# Central carbon metabolites in drug-sensitive Mycobacterium tuberculosis grown on filters

A drug-sensitive strain of Mycobacterium tuberculosis was grown on agar-supported filters to mid-log phase. Cells were quenched in cold organic solvent and extracted, and polar metabolites were measured by reversed-phase LC-MS in negative ion mode. The panel covers organic acids and sugar phosphates from glycolysis, the TCA cycle and related pathways.

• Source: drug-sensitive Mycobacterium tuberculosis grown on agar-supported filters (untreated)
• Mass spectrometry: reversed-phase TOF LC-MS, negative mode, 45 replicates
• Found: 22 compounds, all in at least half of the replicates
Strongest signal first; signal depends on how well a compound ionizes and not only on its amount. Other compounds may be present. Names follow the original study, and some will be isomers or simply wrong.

• Citric acid
• Hexose phosphate
• Glucose
• 2-Acetolactic acid
• cis-Aconitic acid
• Tartronic semialdehyde
• Lactaldehyde
• Succinic acid
• Pyruvic acid
• Methylmaleic acid
• Fumaric acid
• Malic acid
• Methylcitric acid
• Isopropylmalic acid
• Dimethylmalic acid
• Lactic acid
• 3-Methyl-2-oxobutyric acid
• Succinic semialdehyde
• 2-Oxobutyric acid
• N-Acetylglucosamine 6-phosphate
• N-Acetylglucosamine 1-phosphate
• Sedoheptulose 7-phosphate

Citrate gives by far the strongest signal, and other TCA cycle intermediates such as cis-aconitate, succinate, fumarate and malate are also detected. Signal strength depends on how well each compound ionizes, so intensities of different compounds are not directly comparable. Isomers that share a mass, such as the hexose phosphates or the two N-acetylglucosamine phosphates, cannot be told apart by this method.